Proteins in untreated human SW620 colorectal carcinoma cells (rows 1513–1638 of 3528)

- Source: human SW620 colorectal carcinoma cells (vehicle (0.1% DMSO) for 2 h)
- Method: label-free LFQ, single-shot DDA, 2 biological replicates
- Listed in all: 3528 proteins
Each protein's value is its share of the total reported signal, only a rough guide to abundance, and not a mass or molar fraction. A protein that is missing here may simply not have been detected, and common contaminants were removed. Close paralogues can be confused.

{"Rank": 1513, "Gene name": "DNPH1", "Description": "5-hydroxymethyl-dUMP N-hydrolase", "Amount (ppm)": 62}
{"Rank": 1514, "Gene name": "LMAN2", "Description": "Vesicular integral-membrane protein VIP36", "Amount (ppm)": 62}
{"Rank": 1515, "Gene name": "IMPA1", "Description": "Inositol monophosphatase 1", "Amount (ppm)": 62}
{"Rank": 1516, "Gene name": "NUP160", "Description": "Nuclear pore complex protein Nup160", "Amount (ppm)": 61}
{"Rank": 1517, "Gene name": "NCKAP1", "Description": "Nck-associated protein 1", "Amount (ppm)": 61}
{"Rank": 1518, "Gene name": "COA7", "Description": "Cytochrome c oxidase assembly factor 7", "Amount (ppm)": 61}
{"Rank": 1519, "Gene name": "RCN2", "Description": "Reticulocalbin-2", "Amount (ppm)": 61}
{"Rank": 1520, "Gene name": "AP1M1", "Description": "AP-1 complex subunit mu-1", "Amount (ppm)": 61}
{"Rank": 1521, "Gene name": "UNC45A", "Description": "Protein unc-45 homolog A", "Amount (ppm)": 61}
{"Rank": 1522, "Gene name": "DCUN1D5", "Description": "DCN1-like protein 5", "Amount (ppm)": 61}
{"Rank": 1523, "Gene name": "MRPL11", "Description": "Large ribosomal subunit protein uL11m", "Amount (ppm)": 61}
{"Rank": 1524, "Gene name": "TUBG1/TUBG2", "Description": "Tubulin gamma-1 chain", "Amount (ppm)": 61}
{"Rank": 1525, "Gene name": "PLCG1", "Description": "1-phosphatidylinositol 4,5-bisphosphate phosphodiesterase gamma-1", "Amount (ppm)": 61}
{"Rank": 1526, "Gene name": "MYO6", "Description": "Unconventional myosin-VI", "Amount (ppm)": 61}
{"Rank": 1527, "Gene name": "ISG15", "Description": "Ubiquitin-like protein ISG15", "Amount (ppm)": 61}
{"Rank": 1528, "Gene name": "CSK", "Description": "Tyrosine-protein kinase CSK", "Amount (ppm)": 61}
{"Rank": 1529, "Gene name": "PDLIM1", "Description": "PDZ and LIM domain protein 1", "Amount (ppm)": 60}
{"Rank": 1530, "Gene name": "CMC2", "Description": "COX assembly mitochondrial protein 2 homolog", "Amount (ppm)": 60}
{"Rank": 1531, "Gene name": "ZPR1", "Description": "Zinc finger protein ZPR1", "Amount (ppm)": 60}
{"Rank": 1532, "Gene name": "PTP4A2", "Description": "Protein tyrosine phosphatase type IVA 2", "Amount (ppm)": 60}
{"Rank": 1533, "Gene name": "INTS13", "Description": "Integrator complex subunit 13", "Amount (ppm)": 60}
{"Rank": 1534, "Gene name": "BCAP31", "Description": "B-cell receptor-associated protein 31", "Amount (ppm)": 60}
{"Rank": 1535, "Gene name": "SMNDC1", "Description": "Survival of motor neuron-related-splicing factor 30", "Amount (ppm)": 60}
{"Rank": 1536, "Gene name": "GIGYF2", "Description": "GRB10-interacting GYF protein 2", "Amount (ppm)": 60}
{"Rank": 1537, "Gene name": "MAP2K2", "Description": "Dual specificity mitogen-activated protein kinase kinase 2", "Amount (ppm)": 60}
{"Rank": 1538, "Gene name": "GATD3", "Description": "Glutamine amidotransferase-like class 1 domain-containing protein 3, mitochondrial", "Amount (ppm)": 60}
{"Rank": 1539, "Gene name": "MRPS9", "Description": "Small ribosomal subunit protein uS9m", "Amount (ppm)": 59}
{"Rank": 1540, "Gene name": "ACSL4", "Description": "Long-chain-fatty-acid--CoA ligase 4", "Amount (ppm)": 59}
{"Rank": 1541, "Gene name": "WNK1", "Description": "Serine/threonine-protein kinase WNK1", "Amount (ppm)": 59}
{"Rank": 1542, "Gene name": "TK1", "Description": "Thymidine kinase, cytosolic", "Amount (ppm)": 59}
{"Rank": 1543, "Gene name": "SEC22B", "Description": "Vesicle-trafficking protein SEC22b", "Amount (ppm)": 59}
{"Rank": 1544, "Gene name": "TSNAX", "Description": "Translin-associated protein X", "Amount (ppm)": 59}
{"Rank": 1545, "Gene name": "EIF2AK2", "Description": "Interferon-induced, double-stranded RNA-activated protein kinase", "Amount (ppm)": 59}
{"Rank": 1546, "Gene name": "NOL6", "Description": "Nucleolar protein 6", "Amount (ppm)": 59}
{"Rank": 1547, "Gene name": "NIT2", "Description": "Omega-amidase NIT2", "Amount (ppm)": 59}
{"Rank": 1548, "Gene name": "SAMHD1", "Description": "Deoxynucleoside triphosphate triphosphohydrolase SAMHD1", "Amount (ppm)": 59}
{"Rank": 1549, "Gene name": "THUMPD1", "Description": "THUMP domain-containing protein 1", "Amount (ppm)": 58}
{"Rank": 1550, "Gene name": "FAM50A", "Description": "Protein FAM50A", "Amount (ppm)": 58}
{"Rank": 1551, "Gene name": "EDF1", "Description": "Endothelial differentiation-related factor 1", "Amount (ppm)": 58}
{"Rank": 1552, "Gene name": "RAVER1", "Description": "Ribonucleoprotein PTB-binding 1", "Amount (ppm)": 58}
{"Rank": 1553, "Gene name": "WDR70", "Description": "WD repeat-containing protein 70", "Amount (ppm)": 58}
{"Rank": 1554, "Gene name": "IMPDH1", "Description": "Inosine-5'-monophosphate dehydrogenase 1", "Amount (ppm)": 58}
{"Rank": 1555, "Gene name": "LCK", "Description": "Tyrosine-protein kinase Lck", "Amount (ppm)": 58}
{"Rank": 1556, "Gene name": "TFCP2", "Description": "Alpha-globin transcription factor CP2", "Amount (ppm)": 58}
{"Rank": 1557, "Gene name": "HEBP1", "Description": "Heme-binding protein 1", "Amount (ppm)": 58}
{"Rank": 1558, "Gene name": "DDAH1", "Description": "N(G),N(G)-dimethylarginine dimethylaminohydrolase 1", "Amount (ppm)": 58}
{"Rank": 1559, "Gene name": "AAMP", "Description": "Angio-associated migratory cell protein", "Amount (ppm)": 58}
{"Rank": 1560, "Gene name": "NOSIP", "Description": "Nitric oxide synthase-interacting protein", "Amount (ppm)": 58}
{"Rank": 1561, "Gene name": "PLPBP", "Description": "Pyridoxal phosphate homeostasis protein", "Amount (ppm)": 58}
{"Rank": 1562, "Gene name": "ADISSP", "Description": "Adipose-secreted signaling protein", "Amount (ppm)": 58}
{"Rank": 1563, "Gene name": "VAT1", "Description": "Synaptic vesicle membrane protein VAT-1 homolog", "Amount (ppm)": 57}
{"Rank": 1564, "Gene name": "SKIC8", "Description": "Superkiller complex protein 8", "Amount (ppm)": 57}
{"Rank": 1565, "Gene name": "WDHD1", "Description": "WD repeat and HMG-box DNA-binding protein 1", "Amount (ppm)": 57}
{"Rank": 1566, "Gene name": "UROD", "Description": "Uroporphyrinogen decarboxylase", "Amount (ppm)": 57}
{"Rank": 1567, "Gene name": "SEC16A", "Description": "Protein transport protein Sec16A", "Amount (ppm)": 57}
{"Rank": 1568, "Gene name": "COASY", "Description": "Bifunctional coenzyme A synthase", "Amount (ppm)": 57}
{"Rank": 1569, "Gene name": "FHL2", "Description": "Four and a half LIM domains protein 2", "Amount (ppm)": 57}
{"Rank": 1570, "Gene name": "HCCS", "Description": "Holocytochrome c-type synthase", "Amount (ppm)": 57}
{"Rank": 1571, "Gene name": "ARF6", "Description": "ADP-ribosylation factor 6", "Amount (ppm)": 57}
{"Rank": 1572, "Gene name": "DCXR", "Description": "L-xylulose reductase", "Amount (ppm)": 56}
{"Rank": 1573, "Gene name": "LSM14A", "Description": "Protein LSM14 homolog A", "Amount (ppm)": 56}
{"Rank": 1574, "Gene name": "CKMT1A", "Description": "Creatine kinase U-type, mitochondrial", "Amount (ppm)": 56}
{"Rank": 1575, "Gene name": "GCLC", "Description": "Glutamate--cysteine ligase catalytic subunit", "Amount (ppm)": 56}
{"Rank": 1576, "Gene name": "UQCRFS1/UQCRFS1P1", "Description": "Cytochrome b-c1 complex subunit Rieske, mitochondrial", "Amount (ppm)": 56}
{"Rank": 1577, "Gene name": "MFAP1", "Description": "Microfibrillar-associated protein 1", "Amount (ppm)": 56}
{"Rank": 1578, "Gene name": "IVD", "Description": "Isovaleryl-CoA dehydrogenase, mitochondrial", "Amount (ppm)": 56}
{"Rank": 1579, "Gene name": "SDF2L1", "Description": "Stromal cell-derived factor 2-like protein 1", "Amount (ppm)": 56}
{"Rank": 1580, "Gene name": "GLUL", "Description": "Glutamine synthetase", "Amount (ppm)": 55}
{"Rank": 1581, "Gene name": "NIFK", "Description": "MKI67 FHA domain-interacting nucleolar phosphoprotein", "Amount (ppm)": 55}
{"Rank": 1582, "Gene name": "WDR18", "Description": "WD repeat-containing protein 18", "Amount (ppm)": 55}
{"Rank": 1583, "Gene name": "ESYT1", "Description": "Extended synaptotagmin-1", "Amount (ppm)": 55}
{"Rank": 1584, "Gene name": "AK3", "Description": "GTP:AMP phosphotransferase AK3, mitochondrial", "Amount (ppm)": 55}
{"Rank": 1585, "Gene name": "GTF2F1", "Description": "General transcription factor IIF subunit 1", "Amount (ppm)": 55}
{"Rank": 1586, "Gene name": "PTCD3", "Description": "Small ribosomal subunit protein mS39", "Amount (ppm)": 55}
{"Rank": 1587, "Gene name": "POLD1", "Description": "DNA polymerase delta catalytic subunit", "Amount (ppm)": 55}
{"Rank": 1588, "Gene name": "UGGT1", "Description": "UDP-glucose:glycoprotein glucosyltransferase 1", "Amount (ppm)": 55}
{"Rank": 1589, "Gene name": "ZC3H15", "Description": "Zinc finger CCCH domain-containing protein 15", "Amount (ppm)": 55}
{"Rank": 1590, "Gene name": "FTH1", "Description": "Ferritin heavy chain", "Amount (ppm)": 55}
{"Rank": 1591, "Gene name": "SYK", "Description": "Tyrosine-protein kinase SYK", "Amount (ppm)": 54}
{"Rank": 1592, "Gene name": "PDCD11", "Description": "Protein RRP5 homolog", "Amount (ppm)": 54}
{"Rank": 1593, "Gene name": "ATP5MG", "Description": "ATP synthase F(0) complex subunit g, mitochondrial", "Amount (ppm)": 54}
{"Rank": 1594, "Gene name": "MRPS27", "Description": "Small ribosomal subunit protein mS27", "Amount (ppm)": 54}
{"Rank": 1595, "Gene name": "CDK11B/CDK11A", "Description": "Cyclin-dependent kinase 11B", "Amount (ppm)": 54}
{"Rank": 1596, "Gene name": "PUM3", "Description": "Pumilio homolog 3", "Amount (ppm)": 54}
{"Rank": 1597, "Gene name": "CD46", "Description": "Membrane cofactor protein", "Amount (ppm)": 54}
{"Rank": 1598, "Gene name": "SNRPE", "Description": "Small nuclear ribonucleoprotein E", "Amount (ppm)": 54}
{"Rank": 1599, "Gene name": "SEH1L", "Description": "Nucleoporin SEH1", "Amount (ppm)": 54}
{"Rank": 1600, "Gene name": "TP53BP1", "Description": "TP53-binding protein 1", "Amount (ppm)": 54}
{"Rank": 1601, "Gene name": "CLTB", "Description": "Clathrin light chain B", "Amount (ppm)": 54}
{"Rank": 1602, "Gene name": "RNF20", "Description": "E3 ubiquitin-protein ligase BRE1A", "Amount (ppm)": 54}
{"Rank": 1603, "Gene name": "MRPS16", "Description": "Small ribosomal subunit protein bS16m", "Amount (ppm)": 54}
{"Rank": 1604, "Gene name": "TM9SF3", "Description": "Transmembrane 9 superfamily member 3", "Amount (ppm)": 54}
{"Rank": 1605, "Gene name": "RBM47", "Description": "RNA-binding protein 47", "Amount (ppm)": 54}
{"Rank": 1606, "Gene name": "PAK1", "Description": "Serine/threonine-protein kinase PAK 1", "Amount (ppm)": 53}
{"Rank": 1607, "Gene name": "SMARCB1", "Description": "SWI/SNF-related matrix-associated actin-dependent regulator of chromatin subfamily B member 1", "Amount (ppm)": 53}
{"Rank": 1608, "Gene name": "MRPL53", "Description": "Large ribosomal subunit protein mL53", "Amount (ppm)": 53}
{"Rank": 1609, "Gene name": "HNRNPLL", "Description": "Heterogeneous nuclear ribonucleoprotein L-like", "Amount (ppm)": 53}
{"Rank": 1610, "Gene name": "BMS1", "Description": "Ribosome biogenesis protein BMS1 homolog", "Amount (ppm)": 53}
{"Rank": 1611, "Gene name": "PUM1", "Description": "Pumilio homolog 1", "Amount (ppm)": 53}
{"Rank": 1612, "Gene name": "AFG3L2", "Description": "Mitochondrial inner membrane m-AAA protease component AFG3L2", "Amount (ppm)": 53}
{"Rank": 1613, "Gene name": "CSTB", "Description": "Cystatin-B", "Amount (ppm)": 53}
{"Rank": 1614, "Gene name": "ESF1", "Description": "ESF1 homolog", "Amount (ppm)": 53}
{"Rank": 1615, "Gene name": "PPIE", "Description": "Peptidyl-prolyl cis-trans isomerase E", "Amount (ppm)": 53}
{"Rank": 1616, "Gene name": "PYCR2", "Description": "Pyrroline-5-carboxylate reductase 2", "Amount (ppm)": 53}
{"Rank": 1617, "Gene name": "BLVRA", "Description": "Biliverdin reductase A", "Amount (ppm)": 53}
{"Rank": 1618, "Gene name": "EMD", "Description": "Emerin", "Amount (ppm)": 53}
{"Rank": 1619, "Gene name": "CHTOP", "Description": "Chromatin target of PRMT1 protein", "Amount (ppm)": 53}
{"Rank": 1620, "Gene name": "HOOK1", "Description": "Protein Hook homolog 1", "Amount (ppm)": 52}
{"Rank": 1621, "Gene name": "CAMK2D", "Description": "Calcium/calmodulin-dependent protein kinase type II subunit delta", "Amount (ppm)": 52}
{"Rank": 1622, "Gene name": "ESRP2", "Description": "Epithelial splicing regulatory protein 2", "Amount (ppm)": 52}
{"Rank": 1623, "Gene name": "ASPSCR1", "Description": "Tether containing UBX domain for GLUT4", "Amount (ppm)": 52}
{"Rank": 1624, "Gene name": "LACTB2", "Description": "Endoribonuclease LACTB2", "Amount (ppm)": 52}
{"Rank": 1625, "Gene name": "C11orf54", "Description": "Ester hydrolase C11orf54", "Amount (ppm)": 52}
{"Rank": 1626, "Gene name": "KIF2A", "Description": "Kinesin-like protein KIF2A", "Amount (ppm)": 52}
{"Rank": 1627, "Gene name": "NRDC", "Description": "Nardilysin", "Amount (ppm)": 52}
{"Rank": 1628, "Gene name": "NOMO2/NOMO3", "Description": "BOS complex subunit NOMO2", "Amount (ppm)": 52}
{"Rank": 1629, "Gene name": "HDGFL2", "Description": "Hepatoma-derived growth factor-related protein 2", "Amount (ppm)": 52}
{"Rank": 1630, "Gene name": "UBE2C", "Description": "Ubiquitin-conjugating enzyme E2 C", "Amount (ppm)": 52}
{"Rank": 1631, "Gene name": "NUP214", "Description": "Nuclear pore complex protein Nup214", "Amount (ppm)": 52}
{"Rank": 1632, "Gene name": "PALD1", "Description": "Paladin", "Amount (ppm)": 51}
{"Rank": 1633, "Gene name": "RTF1", "Description": "RNA polymerase-associated protein RTF1 homolog", "Amount (ppm)": 51}
{"Rank": 1634, "Gene name": "KPNA3", "Description": "Importin subunit alpha-4", "Amount (ppm)": 51}
{"Rank": 1635, "Gene name": "CYB5R3", "Description": "NADH-cytochrome b5 reductase 3", "Amount (ppm)": 51}
{"Rank": 1636, "Gene name": "GABARAPL2", "Description": "Gamma-aminobutyric acid receptor-associated protein-like 2", "Amount (ppm)": 51}
{"Rank": 1637, "Gene name": "COPG2", "Description": "Coatomer subunit gamma-2", "Amount (ppm)": 51}
{"Rank": 1638, "Gene name": "TIMM50", "Description": "Mitochondrial import inner membrane translocase subunit TIM50", "Amount (ppm)": 51}